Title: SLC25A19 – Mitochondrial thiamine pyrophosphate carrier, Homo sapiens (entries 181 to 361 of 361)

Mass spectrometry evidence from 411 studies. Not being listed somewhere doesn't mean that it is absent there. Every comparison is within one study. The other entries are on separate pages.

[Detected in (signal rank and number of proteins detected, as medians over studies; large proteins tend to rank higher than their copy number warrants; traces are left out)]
A549-hACE2 cells (Homo sapiens with Severe acute respiratory syndrome coronavirus 2) — rank 3800 of 6700 (1 study)
HCT-15 cells — rank 3400 of 5400 (1 study)
CD34+ hematopoietic stem/progenitor cells — rank 3900 of 7000 (1 study)
Huh7 cells — rank 4000 of 7400 (7 studies, 2600 to 5400)
blastocyst — rank 3600 of 5800 (1 study)
U2OS cells — rank 4100 of 7600 (7 studies, 2400 to 5100)
Burkitt lymphoma tumor — rank 3300 of 4900 (1 study)
colorectal cancer organoids — rank 3800 of 6300 (2 studies, 3600 to 3900)
A549 cells (Homo sapiens with Influenza A virus) — rank 4400 of 8800 (2 studies, 2900 to 5900)
Huh7 cells (Homo sapiens with Severe acute respiratory syndrome coronavirus 2) — rank 4100 of 7600 (1 study)
AC16 cells — rank 3800 of 6500 (2 studies, 3400 to 4200)
HEL cells — rank 3500 of 5500 (1 study)
breast tumor — rank 3900 of 6700 (1 study)
glioma stem cells — rank 4400 of 8500 (2 studies, 2600 to 6300)
MelJuSo cells — rank 3900 of 6700 (1 study)
fibroblasts (Homo sapiens with Human betaherpesvirus 5) — rank 4000 of 6900 (1 study)
A549 cells — rank 4200 of 7700 (10 studies, middle half 3800 to 4900)
Jurkat cells — rank 4200 of 7500 (7 studies, 2700 to 5300)
iPSC-derived endothelial cells — rank 4000 of 6700 (1 study)
VCaP cells — rank 4100 of 7100 (1 study)
BE(2)-C cells — rank 4200 of 7400 (1 study)
A549 cells (Homo sapiens with Simian adenovirus Y25 with Severe acute respiratory syndrome coronavirus 2) — rank 4000 of 6400 (1 study)
kidney — rank 4000 of 6400 (1 study)
induced pluripotent stem cells — rank 4400 of 7800 (8 studies, middle half 3600 to 5100)
breast — rank 4300 of 7300 (1 study)
HT-1080 cells — rank 4600 of 8500 (2 studies, 4200 to 5000)
SK-N-BE(2) cells — rank 4100 of 6600 (2 studies, 3700 to 4500)
induced neurons — rank 4400 of 7600 (1 study)
EGI-1 cells — rank 3900 of 5800 (1 study)
liver metastasis — rank 4300 of 7000 (1 study)
MFM223 and MDA-MB-231 cells — rank 4300 of 6900 (1 study)
Panc 10.05 cells — rank 3800 of 5500 (1 study)
SU.86.86 cells — rank 4600 of 7900 (1 study)
Calu-3 cells — rank 4400 of 7400 (1 study)
cancer cell lines — rank 4200 of 6600 (1 study)
SK-N-BE(2) cells (Homo sapiens with Human alphaherpesvirus 3) — rank 3900 of 5600 (1 study)
Huh7 cells (Homo sapiens with SARS coronavirus) — rank 4200 of 6500 (1 study)
SK-MEL-28 cells — rank 5400 of 11000 (1 study)
MDA-MB-231 cells — rank 4400 of 7100 (8 studies, middle half 3800 to 5000)
left ventricle — rank 4300 of 6700 (2 studies, 3700 to 5000)
SK-MEL-147 cells — rank 4700 of 8000 (1 study)
skin tumor — rank 4300 of 6500 (1 study)
A431 cells — rank 4800 of 8000 (2 studies, 4000 to 5500)
GP2d cells — rank 4200 of 6200 (1 study)
glioblastoma cells — rank 4600 of 7200 (1 study)
NCI-H1568 cells — rank 4500 of 7200 (1 study)
LNCaP AI cells — rank 4400 of 6700 (1 study)
cultured cancer cells — rank 4900 of 8300 (1 study)
embryonic stem cells — rank 4600 of 7200 (3 studies, 4500 to 6500)
OV81.2 cells — rank 4600 of 7200 (1 study)
kidney endothelial cells — rank 5000 of 8500 (1 study)
lung endothelial cells — rank 5000 of 8500 (1 study)
kidney tubulointerstitium — rank 4500 of 6800 (1 study)
QBI-293 cells — rank 4500 of 7000 (1 study)
NCI-H1975 cells — rank 4900 of 7900 (1 study)
trophectoderm-like cells — rank 5100 of 8600 (1 study)
lung — rank 5400 of 9800 (2 studies, 4600 to 6200)
ovarian tumor — rank 5200 of 8900 (1 study)
GSC456 glioblastoma stem cells — rank 4600 of 7000 (1 study)
LPS141 cells — rank 5000 of 8200 (1 study)
WM239A cells — rank 4700 of 7100 (1 study)
COR-L24 cells — rank 5100 of 8500 (1 study)
DLD-1 cells — rank 5400 of 9300 (2 studies, 5100 to 5700)
BT-549 cells — rank 4700 of 7000 (1 study)
endothelial colony forming cells — rank 5200 of 8300 (1 study)
TT cells — rank 5200 of 8100 (1 study)
brain endothelial cells — rank 5300 of 8500 (1 study)
embryoid bodies — rank 4900 of 7200 (1 study)
LP-1 cells — rank 5200 of 8100 (1 study)
PANC-1 cells — rank 5200 of 7800 (1 study)
kidney tubular epithelial cells — rank 5600 of 9200 (1 study)
cardiac endothelial cells — rank 5400 of 8400 (1 study)
aortic endothelial cells — rank 5500 of 8600 (1 study)
renal proximal tubular epithelial cells (Homo sapiens with BK polyomavirus) — rank 5100 of 7500 (1 study)
IMR-90 cells — rank 5100 of 7500 (1 study)
renal proximal tubular epithelial cells — rank 5200 of 7500 (1 study)
Caco-2 cells (Homo sapiens with Severe acute respiratory syndrome coronavirus 2) — rank 5100 of 7400 (1 study)
blood outgrowth endothelial cells — rank 5400 of 8300 (1 study)
Caco-2 cells — rank 5100 of 7400 (1 study)
iPSC-derived cardiomyocytes — rank 6300 of 11000 (1 study)
cerebral organoids — rank 5400 of 7800 (1 study)
liver endothelial cells — rank 5700 of 8400 (1 study)

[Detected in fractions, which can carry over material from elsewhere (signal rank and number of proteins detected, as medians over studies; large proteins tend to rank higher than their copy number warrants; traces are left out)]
RPMI 8226 cells, cell surface — rank 610 of 3400 (1 study)
HCT116 cells, mitochondria — rank 600 of 2700 (1 study)
MOLM-13 cells, mitochondria — rank 550 of 2100 (1 study)
L363 cells, cell surface — rank 680 of 3000 (1 study)
HEK293 cells, mitochondria — rank 1100 of 6900 (3 studies, 1000 to 1500)
PC-3 cells, membranes — rank 920 of 4600 (1 study)
ARH-77 cells, cell surface — rank 730 of 2500 (1 study)
HEK293T cells, mitochondria — rank 800 of 2700 (1 study)
AMO-1 cells, cell surface — rank 900 of 3300 (2 studies, 830 to 980)

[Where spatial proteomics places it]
mitochondrion — U2OS cells, NCI-H1568 cells, NCI-H1975 cells, NCI-H2009 cells, NCI-H727 cells, Flp-In 293 cells, liver, HEK293 cells, SGBS adipocytes, THP-1 cells, A549 cells
mitochondrial membrane — HCC827 cells, MCF7 cells, NCI-H322 cells, U251 cells

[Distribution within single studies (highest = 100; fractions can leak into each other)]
SK-BR-3 cells 100, LCC2 cells 66, HCC70 cells 50, HCC1954 cells 48, down to BT-549 cells 42
MDA-MB-453 cells 100, HCC2157 cells 89, HCC1599 cells 55, MDA-MB-468 cells 46, down to HCC1937 cells 30
Kupffer cells 100, hepatocytes 13, liver sinusoidal endothelial cells 6, hepatic stellate cells 6
RS4;11 cells cell surface 100, BV-173 cells cell surface 84, EBV B lymphoblastoid cells cell surface 71, REH cells cell surface 56, down to TOM-1 cells cell surface 19
Kasumi-1 cells 100, ME-1 cells 98, THP-1 cells 79, HL-60 cells 78, down to RS4;11 cells 16
SK-MEL-3 cells 100, SK-MEL-1 cells 30, SH-4 cells 29, A375 cells 28, down to G-361 cells 16
MN-60 cells 100, ALL-PO cells 95, TANOUE cells 91, COG-LL-394h cells 89, down to DND-41 cells 33
KYSE-270 cells 100, SU.86.86 cells 40, COR-L24 cells 40, TT cells 30
K562 cells 100, Jurkat cells 90, A431 cells 65, BLM cells 62, down to LPS141 cells 38
MIA PaCa-2 cells 100, Panc 10.05 cells 62, PANC-1 cells 35, AsPC-1 cells 26, down to HPAC cells 13
fractions of MDA-MB-231 cells: motile vesicles 100, blebbisomes 86, large extracellular vesicles 46, small extracellular vesicles 3

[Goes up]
osteogenic induction for 14 days vs growth medium (day 0), mock control cells, in human ASC/TERT1 adipose-derived mesenchymal stem cells carrying an empty vector: 11-fold (n=3)
osteogenic induction for 14 days vs growth medium (day 0), control shRNA cells, in human ASC/TERT1 adipose-derived mesenchymal stem cells carrying a control shRNA vector: 4.1-fold (n=3)
EBV infection (4 days) vs uninfected, in primary B cells isolated from human peripheral blood and cultured: 1.3-fold (n=3)
96 h after BCR stimulation vs before stimulation, in primary chronic lymphocytic leukemia B cells from peripheral blood of patients, cultured ex vivo: 2.8-fold (n=6)
cortical organoids (IDMA medium) vs undifferentiated iPSCs, in 10-week cortical organoids differentiated from human induced pluripotent stem cells vs human induced pluripotent stem cells (UCLiOO017-A-1 line): 1.8-fold (n=3)
cortical organoids (BrainPhys medium) vs undifferentiated iPSCs, in 10-week cortical organoids differentiated from human induced pluripotent stem cells vs human induced pluripotent stem cells (UCLiOO017-A-1 line): 1.7-fold (n=3)
invasive carcinoma vs FOXJ1-negative epithelium, in laser-microdissected epithelial cells from human fallopian tube lesions and high-grade serous carcinoma: 2-fold (n=6)
BRG1 knockout after 8 months vs early time point, in human HCT116 colorectal cancer cells: 1.4-fold (n=2)
hypoxia (1% O2, 1 week) vs normoxia (21% O2), in human HEK293 wild-type cells: 2.7-fold (n=3)
PNPLA3-I148M vs wild-type PNPLA3, in human Hep3B hepatoma cells with endogenous PNPLA3 (HiBiT-tagged): 1.3-fold (n=8)
narciclasine (24 h) vs DMSO, in human HMC3 microglial cells: 1.9-fold (n=3)
Torin2 (24 h) vs DMSO, in human HMC3 microglial cells: 1.8-fold (n=3)
day 7 of differentiation vs day 0 iPSCs, in human Ff-I01 iPSCs differentiated into hepatocyte-like cells in 2D culture: 1.4-fold (n=3)
imatinib-resistant ImR vs parental K562, both drug-free, in human K562 chronic myeloid leukemia cells and their imatinib-resistant derivative ImR: 1.4-fold (n=4)
tamoxifen-resistant (TAMR) cells with 4-hydroxytamoxifen vs parental cells in normal medium, in human MCF7 breast cancer cells: 1.5-fold (n=3)
CAF-induced MDSC vs immature dendritic cells, in monocyte-derived myeloid cells from healthy human blood donors: 2.1-fold (n=3)
radioresistant OE33R vs parental radiosensitive OE33P, in human OE33 oesophageal adenocarcinoma cells: 1.7-fold (n=4)
PRLX-93936 (500 nM, 10 h) vs DMSO, in human PANC-1 pancreatic cancer cells: 1.5-fold (n=3)
500 nM brequinar (7 days) vs DMSO, in human PaTu-8902 pancreatic cancer cells: 1.9-fold (n=3)
5 uM brequinar (7 days) vs DMSO, in human PaTu-8902 pancreatic cancer cells: 2.3-fold (n=3)
5 uM brequinar (24 h) vs DMSO, in human PaTu-8988T pancreatic cancer cells: 1.4-fold (n=3)
cisplatin-induced drug-resistant cells vs parental, in single human PC3 prostate cancer cells: 1.7-fold (n=72)
10 µM TBBPA vs DMSO (8 days), in in vitro differentiated human SGBS adipocytes: 1.7-fold (n=4)
long-term endurance training vs untrained, in men, in vastus lateralis skeletal muscle of adult men: 1.4-fold (n=9)
long-term endurance training vs untrained, in women, in vastus lateralis skeletal muscle of adult women: 1.3-fold (n=8)
SW620 vs SW480 cells, in human SW620 colorectal adenocarcinoma cells vs human SW480 colorectal adenocarcinoma cells: 1.4-fold (n=3)
chronic vs acute stimulation at day 8, in in vitro stimulated primary human T cells: 4.2-fold (n=3)
MVA infection (12 h) vs mock-infected (12 h), in PMA-differentiated human THP-1 macrophages: 1.4-fold (n=2)
temozolomide for 3 days vs untreated, in human U251 glioblastoma cells under continuous temozolomide treatment: 1.5-fold (n=5)
temozolomide for 6 days vs untreated, in human U251 glioblastoma cells under continuous temozolomide treatment: 2.2-fold (n=5)
temozolomide for 10 days vs untreated, in human U251 glioblastoma cells under continuous temozolomide treatment: 1.8-fold (n=5)
TBXT-inhibiting DARPin D4 vs control DARPin E3_5, both with non-targeting sgRNA, in human UM-Chor1 chordoma cells expressing Cas9: 1.7-fold (n=3)
TBXT-inhibiting DARPin D4 vs control DARPin E3_5, both with IGFBP3 knockout, in human UM-Chor1 chordoma cells expressing Cas9: 1.9-fold (n=3)

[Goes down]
polychromatophilic stage vs late basophilic stage, in FACS-sorted erythroid cells from in vitro differentiation of human CD34+ hematopoietic stem and progenitor cells: 1.6-fold (n=4)
25 µM mitragynine (24 h) vs DMSO vehicle, in human HT-29 colorectal adenocarcinoma cells: 2.4-fold (n=5)
50 µM mitragynine (24 h) vs DMSO vehicle, in human HT-29 colorectal adenocarcinoma cells: 1.9-fold (n=5)
induced hepatocytes vs iPSCs, both control, in induced hepatocytes differentiated from human iPSCs in culture vs human induced pluripotent stem cells: 1.5-fold (n=5)
day 8 vs day 0 of neuronal differentiation, in H9 human embryonic stem cells differentiating into induced neurons by NGN2 induction: 1.3-fold (n=2)
day 12 vs day 0 of neuronal differentiation, in H9 human embryonic stem cells differentiating into induced neurons by NGN2 induction: 1.4-fold (n=2)
day 3 of neuronal differentiation vs undifferentiated iPSCs, in human KOLF2.1J iPSCs differentiated into neurons in culture: 1.6-fold (n=5)
day 14 of neuronal differentiation vs undifferentiated iPSCs, in human KOLF2.1J iPSCs differentiated into neurons in culture: 3.4-fold (n=5)
hepatocellular carcinoma vs intrahepatic cholangiocarcinoma on normal liver, in fresh-frozen tumour tissue from patients with liver or bile duct cancers: 3.7-fold (n=6)
10 nM R1881 vs ethanol vehicle, in human LNCaP cells grown in charcoal-stripped serum medium: 1.9-fold (n=3)
day 15 of differentiation vs day 0, wild type, in human LUHMES cells differentiated towards neurons in culture: 5-fold (n=3)
CL1-5 cell line vs CL1-0 cell line, in membrane proteins from human lung adenocarcinoma cell lines: 2.5-fold (n=3)
TGF-β1 (10 days) vs untreated, in human MCF10A cells: 1.6-fold (n=2)
wild-type COX4I1 cDNA vs empty vector, in mitochondria isolated from COX4I1-knockout human MOLM-13 leukemia cells: 1.4-fold (n=3)
EZH2 inhibitor vs DMSO, in human OCI-Ly8 diffuse large B cell lymphoma cells: 1.6-fold (n=4)
BCL2 inhibitor (72 h) vs DMSO, in human high-grade serous ovarian cancer cells: 1.9-fold (n=3)
long-term zinc treatment vs untreated, in human PC-3 prostate cancer cells: 2.4-fold (n=3)
periprosthetic joint infection vs non-infectious arthroplasty failure, in sonicate fluid from arthroplasty components removed at revision surgery from people: 1.9-fold (n=24)
MZ1-resistant vs parental, in human SUM159 breast cancer cells: 1.9-fold (n=4)
reconditioning with whole blood vs decellularized, in tissue-engineered human veins: 1.9-fold (n=15)

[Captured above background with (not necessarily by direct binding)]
RP11-433J24.5 microprotein pull-down vs FLAG control, in anti-FLAG pull-downs from human cells expressing FLAG-tagged constructs: 3.8-fold (n=3)
NDUFA9 pull-down vs mitochondrial-targeted control, empty vector, DMSO, in streptavidin pull-downs of mitochondrial fractions from human cultured cells expressing TurboID (BF) fusions: 3.3-fold (n=3)
ATP5A pull-down vs mitochondrial-targeted control, empty vector, DMSO, in streptavidin pull-downs of mitochondrial fractions from human cultured cells expressing TurboID (BF) fusions: 3.4-fold (n=3)
RPAP3 BioID vs EGFP BioID, with FBS, in streptavidin pull-downs of BioID-labelled proteins from human Flp-In T-REx 293 cells: quantified only in RPAP3 FBS (n=3)
TOM20-miniTurbo BioID vs CPT1A-miniTurbo BioID control, in streptavidin pull-downs of biotinylated proteins from human HCT116 cells expressing endogenous miniTurbo fusions: 2.2-fold (n=2)
wild-type GCase pull-down vs empty vector control, in anti-FLAG pull-downs from human Flp-In T-REx HEK293 cells inducibly expressing V5-FLAG-tagged GCase or empty vector: 7.3-fold (n=2)
E326K GCase pull-down vs empty vector control, in anti-FLAG pull-downs from human Flp-In T-REx HEK293 cells inducibly expressing V5-FLAG-tagged GCase or empty vector: 6-fold (n=2)
L444P GCase pull-down vs empty vector control, in anti-FLAG pull-downs from human Flp-In T-REx HEK293 cells inducibly expressing V5-FLAG-tagged GCase or empty vector: 6.1-fold (n=2)
COX4-FLAG pull-down vs untagged control, in anti-FLAG pull-downs from human HEK293 cells: quantified only in COX4-FLAG WT (n=3)
SLC6A8 wild-type pull-down vs GFP alone, in Strep-Tactin pull-downs from human HEK293 Jump-In cells expressing Strep-HA tagged bait: 14-fold (n=2)
FLAG-TOM20 pull-down vs control pull-down, in anti-FLAG pull-downs of mitochondria from human HEK293 Flp-In T-REx cells: 2.8-fold (n=4)
CPOX-HA pull-down vs mock, in anti-HA pull-downs from human HEK293 cells: quantified only in CPOX-HA (n=4)
BirA*-PHF21A pull-down vs BirA*-NLS, in streptavidin pull-downs from human HEK293T cells transiently expressing BirA* fusion proteins: quantified only in PHF21A bait (n=3)
lysosomal APEX2 (LAMP1) vs cytosolic APEX2 (NES), in streptavidin pull-downs of APEX2-biotinylated proteins from human HEK293T cells: 3.9-fold (n=3)
probe 12 pull-down vs DMSO, in streptavidin pull-downs from human RAMOS cells labelled in cells with an alkyne probe: quantified only in acrylamide probe 12 (n=3)
HA-FLAG-CCNF pull-down vs HA-FLAG-TBC1D7 pull-down, in anti-HA pull-downs from human SH-SY5Y cells stably expressing HA-FLAG-tagged proteins: quantified only in CCNF bait (n=3)
SLAP-Flag pull-down vs control pull-down, in anti-Flag pull-downs from human SW620 colorectal cancer cells: 4.5-fold (n=3)
TurboID-TAp53β pull-down vs TurboID alone, in streptavidin pull-downs from human U2OS Flp-In T-REx cells expressing TurboID fusions, induced with tetracycline for 24 h: quantified only in TAp53β (n=3)
TurboID-Δ133p53α pull-down vs TurboID alone, in streptavidin pull-downs from human U2OS Flp-In T-REx cells expressing TurboID fusions, induced with tetracycline for 24 h: quantified only in Δ133p53α (n=3)

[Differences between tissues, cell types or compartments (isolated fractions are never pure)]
membrane/organelle fraction vs cytosol, resting cells, in Homo sapiens CD4+ T cells: 4.5-fold higher (n=3)
HT-29 cells vs iPSCs, in Homo sapiens: 1.4-fold higher (n=3)
MoVes vs small EVs, in extracellular vesicles from human MDA-MB-231 breast cancer cells: 17-fold higher (n=3)
islets vs exocrine tissue, non-pregnant, in Homo sapiens: 2-fold lower (n=6)
RKO cells vs iPSCs, in Homo sapiens: 1.6-fold higher (n=3)